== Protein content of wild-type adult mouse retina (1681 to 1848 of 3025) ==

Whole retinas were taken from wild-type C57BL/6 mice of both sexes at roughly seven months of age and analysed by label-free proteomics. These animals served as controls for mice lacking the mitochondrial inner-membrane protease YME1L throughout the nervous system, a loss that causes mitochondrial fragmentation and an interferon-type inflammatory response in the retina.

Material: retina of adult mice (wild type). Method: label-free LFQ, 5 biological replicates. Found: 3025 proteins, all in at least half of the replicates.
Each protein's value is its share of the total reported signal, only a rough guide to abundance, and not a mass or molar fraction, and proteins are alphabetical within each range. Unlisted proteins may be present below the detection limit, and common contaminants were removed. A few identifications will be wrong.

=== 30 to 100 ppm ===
{"gene": "Abca8b", "protein id": "Q8K440", "protein name": "ABC-type organic anion transporter ABCA8B"}
{"gene": "Abcf1", "protein id": "Q6P542", "protein name": "ATP-binding cassette sub-family F member 1"}
{"gene": "Ablim2", "protein id": "Q8BL65", "protein name": "Actin-binding LIM protein 2"}
{"gene": "Acadsb", "protein id": "Q9DBL1", "protein name": "Short/branched chain specific acyl-CoA dehydrogenase, mitochondrial"}
{"gene": "Acbd3", "protein id": "Q8BMP6", "protein name": "Golgi resident protein GCP60"}
{"gene": "Ahsa1", "protein id": "Q8BK64", "protein name": "Activator of 90 kDa heat shock protein ATPase homolog 1"}
{"gene": "Arpin", "protein id": "Q9D0A3", "protein name": "Arpin"}
{"gene": "Atad3a", "protein id": "Q925I1", "protein name": "ATPase family AAA domain-containing protein 3A"}
{"gene": "Atrx", "protein id": "Q61687", "protein name": "Transcriptional regulator ATRX"}
{"gene": "Bcl2l13", "protein id": "P59017", "protein name": "Bcl-2-like protein 13"}
{"gene": "Bola1", "protein id": "Q9D8S9", "protein name": "BolA-like protein 1"}
{"gene": "Bub3", "protein id": "Q9WVA3", "protein name": "Mitotic checkpoint protein BUB3"}
{"gene": "Camk1d", "protein id": "Q8BW96", "protein name": "Calcium/calmodulin-dependent protein kinase type 1D"}
{"gene": "Camk2g", "protein id": "Q923T9", "protein name": "Calcium/calmodulin-dependent protein kinase type II subunit gamma"}
{"gene": "Cask", "protein id": "O70589", "protein name": "Peripheral plasma membrane protein CASK"}
{"gene": "Cbx8", "protein id": "Q9QXV1", "protein name": "Chromobox protein homolog 8"}
{"gene": "Ccdc124", "protein id": "Q9D8X2", "protein name": "Coiled-coil domain-containing protein 124"}
{"gene": "Ccdc47", "protein id": "Q9D024", "protein name": "PAT complex subunit CCDC47"}
{"gene": "Cd44", "protein id": "P15379", "protein name": "CD44 antigen"}
{"gene": "Celf1", "protein id": "P28659", "protein name": "CUGBP Elav-like family member 1"}
{"gene": "Cetn2", "protein id": "Q9R1K9", "protein name": "Centrin-2"}
{"gene": "Chmp2a", "protein id": "Q9DB34", "protein name": "Charged multivesicular body protein 2a"}
{"gene": "Cisd3", "protein id": "B1AR13", "protein name": "CDGSH iron-sulfur domain-containing protein 3, mitochondrial"}
{"gene": "Clic1", "protein id": "Q9Z1Q5", "protein name": "Chloride intracellular channel protein 1"}
{"gene": "Comtd1", "protein id": "Q8BIG7", "protein name": "Catechol O-methyltransferase domain-containing protein 1"}
{"gene": "Cops6", "protein id": "O88545", "protein name": "COP9 signalosome complex subunit 6"}
{"gene": "Coro1a", "protein id": "O89053", "protein name": "Coronin-1A"}
{"gene": "Coro2b", "protein id": "Q8BH44", "protein name": "Coronin-2B"}
{"gene": "Cplx1", "protein id": "P63040", "protein name": "Complexin-1"}
{"gene": "Cpne6", "protein id": "Q9Z140", "protein name": "Copine-6"}
{"gene": "Csnk2a2", "protein id": "O54833", "protein name": "Casein kinase II subunit alpha'"}
{"gene": "Cstf2", "protein id": "Q8BIQ5", "protein name": "Cleavage stimulation factor subunit 2"}
{"gene": "Ctnnd2", "protein id": "O35927", "protein name": "Catenin delta-2"}
{"gene": "Cyb5r1", "protein id": "Q9DB73", "protein name": "NADH-cytochrome b5 reductase 1"}
{"gene": "Dctn6", "protein id": "Q9WUB4", "protein name": "Dynactin subunit 6"}
{"gene": "Ddi2", "protein id": "A2ADY9", "protein name": "Protein DDI1 homolog 2"}
{"gene": "Ddx39a", "protein id": "Q8VDW0", "protein name": "ATP-dependent RNA helicase DDX39A"}
{"gene": "Decr1", "protein id": "Q9CQ62", "protein name": "2,4-dienoyl-CoA reductase [(3E)-enoyl-CoA-producing], mitochondrial"}
{"gene": "Dgke", "protein id": "Q9R1C6", "protein name": "Diacylglycerol kinase epsilon"}
{"gene": "Dhrs1", "protein id": "Q99L04", "protein name": "Dehydrogenase/reductase SDR family member 1"}
{"gene": "Dhx8", "protein id": "A2A4P0", "protein name": "ATP-dependent RNA helicase DHX8"}
{"gene": "Dlg3", "protein id": "P70175", "protein name": "Disks large homolog 3"}
{"gene": "Dpp6", "protein id": "Q9Z218", "protein name": "A-type potassium channel modulatory protein DPP6"}
{"gene": "Dtd1", "protein id": "Q9DD18", "protein name": "D-aminoacyl-tRNA deacylase 1"}
{"gene": "Dync1i1", "protein id": "O88485", "protein name": "Cytoplasmic dynein 1 intermediate chain 1"}
{"gene": "Edc4", "protein id": "Q3UJB9", "protein name": "Enhancer of mRNA-decapping protein 4"}
{"gene": "Eif3e", "protein id": "P60229", "protein name": "Eukaryotic translation initiation factor 3 subunit E"}
{"gene": "Eif3f", "protein id": "Q9DCH4", "protein name": "Eukaryotic translation initiation factor 3 subunit F"}
{"gene": "Eif3j1/Eif3j2", "protein id": "Q3UGC7", "protein name": "Eukaryotic translation initiation factor 3 subunit J-A"}
{"gene": "Eif5", "protein id": "P59325", "protein name": "Eukaryotic translation initiation factor 5"}
{"gene": "Emc8", "protein id": "O70378", "protein name": "ER membrane protein complex subunit 8"}
{"gene": "Fhl1", "protein id": "P97447", "protein name": "Four and a half LIM domains protein 1"}
{"gene": "Flnb", "protein id": "Q80X90", "protein name": "Filamin-B"}
{"gene": "Fyco1", "protein id": "Q8VDC1", "protein name": "FYVE and coiled-coil domain-containing protein 1"}
{"gene": "Gdap1", "protein id": "O88741", "protein name": "Ganglioside-induced differentiation-associated protein 1"}
{"gene": "Git1", "protein id": "Q68FF6", "protein name": "ARF GTPase-activating protein GIT1"}
{"gene": "Gk", "protein id": "Q64516", "protein name": "Glycerol kinase"}
{"gene": "Glg1", "protein id": "Q61543", "protein name": "Golgi apparatus protein 1"}
{"gene": "Glrx", "protein id": "Q9QUH0", "protein name": "Glutaredoxin-1"}
{"gene": "Gna11", "protein id": "P21278", "protein name": "Guanine nucleotide-binding protein subunit alpha-11"}
{"gene": "Golga2", "protein id": "Q921M4", "protein name": "Golgin subfamily A member 2"}
{"gene": "Grcc10", "protein id": "O35127", "protein name": "Protein C10"}
{"gene": "Gtf2b", "protein id": "P62915", "protein name": "Transcription initiation factor IIB"}
{"gene": "Gtf2f1", "protein id": "Q3THK3", "protein name": "General transcription factor IIF subunit 1"}
{"gene": "Hip1r", "protein id": "Q9JKY5", "protein name": "Huntingtin-interacting protein 1-related protein"}
{"gene": "Hmgcl", "protein id": "P38060", "protein name": "Hydroxymethylglutaryl-CoA lyase, mitochondrial"}
{"gene": "Hook1", "protein id": "Q8BIL5", "protein name": "Protein Hook homolog 1"}
{"gene": "Hsd17b8", "protein id": "P50171", "protein name": "(3R)-3-hydroxyacyl-CoA dehydrogenase"}
{"gene": "Hspa2", "protein id": "P17156", "protein name": "Heat shock-related 70 kDa protein 2"}
{"gene": "Igbp1", "protein id": "Q61249", "protein name": "Immunoglobulin-binding protein 1"}
{"gene": "Igsf21", "protein id": "Q7TNR6", "protein name": "Immunoglobulin superfamily member 21"}
{"gene": "Ivd", "protein id": "Q9JHI5", "protein name": "Isovaleryl-CoA dehydrogenase, mitochondrial"}
{"gene": "Kdm1a", "protein id": "Q6ZQ88", "protein name": "Lysine-specific histone demethylase 1A"}
{"gene": "Kdm3b", "protein id": "Q6ZPY7", "protein name": "Lysine-specific demethylase 3B"}
{"gene": "Lama5", "protein id": "Q61001", "protein name": "Laminin subunit alpha-5"}
{"gene": "Lancl2", "protein id": "Q9JJK2", "protein name": "LanC-like protein 2"}
{"gene": "Luc7l", "protein id": "Q9CYI4", "protein name": "Putative RNA-binding protein Luc7-like 1"}
{"gene": "M6pr", "protein id": "P24668", "protein name": "Cation-dependent mannose-6-phosphate receptor"}
{"gene": "Macrod1", "protein id": "Q922B1", "protein name": "ADP-ribose glycohydrolase MACROD1"}
{"gene": "Mef2d", "protein id": "Q63943", "protein name": "Myocyte-specific enhancer factor 2D"}
{"gene": "Mff", "protein id": "Q6PCP5", "protein name": "Mitochondrial fission factor"}
{"gene": "Mgll", "protein id": "O35678", "protein name": "Monoglyceride lipase"}
{"gene": "Mta1", "protein id": "Q8K4B0", "protein name": "Metastasis-associated protein MTA1"}
{"gene": "Mthfd1l", "protein id": "Q3V3R1", "protein name": "Monofunctional C1-tetrahydrofolate synthase, mitochondrial"}
{"gene": "Ndufb7", "protein id": "Q9CR61", "protein name": "NADH dehydrogenase [ubiquinone] 1 beta subcomplex subunit 7"}
{"gene": "Nfu1", "protein id": "Q9QZ23", "protein name": "NFU1 iron-sulfur cluster scaffold homolog, mitochondrial"}
{"gene": "Ngfr", "protein id": "Q9Z0W1", "protein name": "Tumor necrosis factor receptor superfamily member 16"}
{"gene": "Nit2", "protein id": "Q9JHW2", "protein name": "Omega-amidase NIT2"}
{"gene": "Nmral1", "protein id": "Q8K2T1", "protein name": "NmrA-like family domain-containing protein 1"}
{"gene": "Nova1", "protein id": "Q9JKN6", "protein name": "RNA-binding protein Nova-1"}
{"gene": "Nr2e3", "protein id": "Q9QXZ7", "protein name": "Photoreceptor-specific nuclear receptor"}
{"gene": "Nt5c", "protein id": "Q9JM14", "protein name": "5'(3')-deoxyribonucleotidase, cytosolic type"}
{"gene": "Nt5e", "protein id": "Q61503", "protein name": "5'-nucleotidase"}
{"gene": "Nudt2", "protein id": "P56380", "protein name": "Bis(5'-nucleosyl)-tetraphosphatase [asymmetrical]"}
{"gene": "Nup98", "protein id": "Q6PFD9", "protein name": "Nuclear pore complex protein Nup98-Nup96"}
{"gene": "Nxf1", "protein id": "Q99JX7", "protein name": "Nuclear RNA export factor 1"}
{"gene": "Oard1", "protein id": "Q8R5F3", "protein name": "ADP-ribose glycohydrolase OARD1"}
{"gene": "Oga", "protein id": "Q9EQQ9", "protein name": "Protein O-GlcNAcase"}
{"gene": "Oplah", "protein id": "Q8K010", "protein name": "5-oxoprolinase"}
{"gene": "Padi2", "protein id": "Q08642", "protein name": "Protein-arginine deiminase type-2"}
{"gene": "Pak3", "protein id": "Q61036", "protein name": "Serine/threonine-protein kinase PAK 3"}
{"gene": "Pck2", "protein id": "Q8BH04", "protein name": "Phosphoenolpyruvate carboxykinase [GTP], mitochondrial"}
{"gene": "Pdcd6", "protein id": "P12815", "protein name": "Programmed cell death protein 6"}
{"gene": "Pde12", "protein id": "Q3TIU4", "protein name": "2',5'-phosphodiesterase 12"}
{"gene": "Pdlim3", "protein id": "O70209", "protein name": "PDZ and LIM domain protein 3"}
{"gene": "Pex14", "protein id": "Q9R0A0", "protein name": "Peroxisomal membrane protein PEX14"}
{"gene": "Pfdn1", "protein id": "Q9CWM4", "protein name": "Prefoldin subunit 1"}
{"gene": "Pgam5", "protein id": "Q8BX10", "protein name": "Serine/threonine-protein phosphatase PGAM5, mitochondrial"}
{"gene": "Pgm3", "protein id": "Q9CYR6", "protein name": "Phosphoacetylglucosamine mutase"}
{"gene": "Pip4k2c", "protein id": "Q91XU3", "protein name": "Phosphatidylinositol 5-phosphate 4-kinase type-2 gamma"}
{"gene": "Polr2e", "protein id": "Q80UW8", "protein name": "DNA-directed RNA polymerases I, II, and III subunit RPABC1"}
{"gene": "Ppie", "protein id": "Q9QZH3", "protein name": "Peptidyl-prolyl cis-trans isomerase E"}
{"gene": "Ppp1cc", "protein id": "P63087", "protein name": "Serine/threonine-protein phosphatase PP1-gamma catalytic subunit"}
{"gene": "Ppp3cb", "protein id": "P48453", "protein name": "Serine/threonine-protein phosphatase 2B catalytic subunit beta isoform"}
{"gene": "Prpf40a", "protein id": "Q9R1C7", "protein name": "Pre-mRNA-processing factor 40 homolog A"}
{"gene": "Prrc2a", "protein id": "Q7TSC1", "protein name": "Protein PRRC2A"}
{"gene": "Psmd12", "protein id": "Q9D8W5", "protein name": "26S proteasome non-ATPase regulatory subunit 12"}
{"gene": "Psmd14", "protein id": "O35593", "protein name": "26S proteasome non-ATPase regulatory subunit 14"}
{"gene": "Rab5a", "protein id": "Q9CQD1", "protein name": "Ras-related protein Rab-5A"}
{"gene": "Rbm10", "protein id": "Q99KG3", "protein name": "RNA-binding protein 10"}
{"gene": "Rbm17", "protein id": "Q8JZX4", "protein name": "Splicing factor 45"}
{"gene": "Rbm22", "protein id": "Q8BHS3", "protein name": "Pre-mRNA-splicing factor RBM22"}
{"gene": "Rnf2", "protein id": "Q9CQJ4", "protein name": "E3 ubiquitin-protein ligase RING2"}
{"gene": "Rp1l1", "protein id": "Q8CGM2", "protein name": "Retinitis pigmentosa 1-like 1 protein"}
{"gene": "Rps6ka5", "protein id": "Q8C050", "protein name": "Ribosomal protein S6 kinase alpha-5"}
{"gene": "Sacm1l", "protein id": "Q9EP69", "protein name": "Phosphatidylinositol-3-phosphatase SAC1"}
{"gene": "Samd11", "protein id": "Q1RNF8", "protein name": "Sterile alpha motif domain-containing protein 11"}
{"gene": "Samhd1", "protein id": "Q60710", "protein name": "Deoxynucleoside triphosphate triphosphohydrolase SAMHD1"}
{"gene": "Sdr39u1", "protein id": "Q5M8N4", "protein name": "Epimerase family protein SDR39U1"}
{"gene": "Sec13", "protein id": "Q9D1M0", "protein name": "Protein SEC13 homolog"}
{"gene": "Sec61b", "protein id": "Q9CQS8", "protein name": "Protein transport protein Sec61 subunit beta"}
{"gene": "Sh3glb1", "protein id": "Q9JK48", "protein name": "Endophilin-B1"}
{"gene": "Slk", "protein id": "O54988", "protein name": "STE20-like serine/threonine-protein kinase"}
{"gene": "Smap1", "protein id": "Q91VZ6", "protein name": "Stromal membrane-associated protein 1"}
{"gene": "Smarca4", "protein id": "Q3TKT4", "protein name": "SWI/SNF-related matrix-associated actin-dependent regulator of chromatin subfamily A member 4"}
{"gene": "Snx27", "protein id": "Q3UHD6", "protein name": "Sorting nexin-27"}
{"gene": "Snx5", "protein id": "Q9D8U8", "protein name": "Sorting nexin-5"}
{"gene": "Srcin1", "protein id": "Q9QWI6", "protein name": "SRC kinase signaling inhibitor 1"}
{"gene": "Sri", "protein id": "Q6P069", "protein name": "Sorcin"}
{"gene": "Stard10", "protein id": "Q9JMD3", "protein name": "START domain-containing protein 10"}
{"gene": "Strap", "protein id": "Q9Z1Z2", "protein name": "Serine-threonine kinase receptor-associated protein"}
{"gene": "Stub1", "protein id": "Q9WUD1", "protein name": "E3 ubiquitin-protein ligase CHIP"}
{"gene": "Syap1", "protein id": "Q9D5V6", "protein name": "Synapse-associated protein 1"}
{"gene": "Syne1", "protein id": "Q6ZWR6", "protein name": "Nesprin-1"}
{"gene": "Synrg", "protein id": "Q5SV85", "protein name": "Synergin gamma"}
{"gene": "Tecr", "protein id": "Q9CY27", "protein name": "Very-long-chain enoyl-CoA reductase"}
{"gene": "Tial1", "protein id": "P70318", "protein name": "Nucleolysin TIAR"}
{"gene": "Tiprl", "protein id": "Q8BH58", "protein name": "TIP41-like protein"}
{"gene": "Tmem263", "protein id": "Q9DAM7", "protein name": "Transmembrane protein 263"}
{"gene": "Tmem65", "protein id": "Q4VAE3", "protein name": "Transmembrane protein 65"}
{"gene": "Tpp2", "protein id": "Q64514", "protein name": "Tripeptidyl-peptidase 2"}
{"gene": "Trmt112", "protein id": "Q9DCG9", "protein name": "Multifunctional methyltransferase subunit TRM112-like protein"}
{"gene": "Tsc22d1", "protein id": "P62500", "protein name": "TSC22 domain family protein 1"}
{"gene": "Ube2o", "protein id": "Q6ZPJ3", "protein name": "(E3-independent) E2 ubiquitin-conjugating enzyme UBE2O"}
{"gene": "Ubl4a", "protein id": "P21126", "protein name": "Ubiquitin-like protein 4A"}
{"gene": "Uchl5", "protein id": "Q9WUP7", "protein name": "Ubiquitin carboxyl-terminal hydrolase isozyme L5"}
{"gene": "Uck1", "protein id": "P52623", "protein name": "Uridine-cytidine kinase 1"}
{"gene": "Vma22", "protein id": "Q8VE99", "protein name": "Vacuolar ATPase assembly protein VMA22"}
{"gene": "Vps26b", "protein id": "Q8C0E2", "protein name": "Vacuolar protein sorting-associated protein 26B"}
{"gene": "Vps28", "protein id": "Q9D1C8", "protein name": "Vacuolar protein sorting-associated protein 28 homolog"}
{"gene": "Vwa5a", "protein id": "Q99KC8", "protein name": "von Willebrand factor A domain-containing protein 5A"}
{"gene": "Wasf3", "protein id": "Q8VHI6", "protein name": "Actin-binding protein WASF3"}
{"gene": "Ythdc1", "protein id": "E9Q5K9", "protein name": "YTH domain-containing protein 1"}
{"gene": "Zc3h11a", "protein id": "Q6NZF1", "protein name": "Zinc finger CCCH domain-containing protein 11A"}
{"gene": "Zc3h18", "protein id": "Q0P678", "protein name": "Zinc finger CCCH domain-containing protein 18"}
{"gene": "Znf207", "protein id": "Q9JMD0", "protein name": "BUB3-interacting and GLEBS motif-containing protein ZNF207"}
{"gene": "Znf787", "protein id": "Q8BIF9", "protein name": "Zinc finger protein 787"}
{"gene": "Zyx", "protein id": "Q62523", "protein name": "Zyxin"}